**CD630_14740 (Rubrerythrin (Rr)) in Clostridioides difficile**

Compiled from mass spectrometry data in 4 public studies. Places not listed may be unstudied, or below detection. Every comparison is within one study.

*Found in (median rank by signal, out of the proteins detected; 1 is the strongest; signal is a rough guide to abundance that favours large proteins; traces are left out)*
- cultured cells; #110 of 1600 (3 studies, 47 to 200)
- cultured cells (Clostridioides difficile with Agathobacter rectalis); #330 of 1700 (1 study)

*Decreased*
- co-culture with Agathobacter rectalis vs mono-culture, in Clostridioides difficile 630 grown anaerobically in mGAM medium: 3.4x (n=4)
- spores vs vegetative cells, in spores of Clostridioides difficile 630 vs vegetative cells of Clostridioides difficile 630 grown in culture: 2.3x (n=3)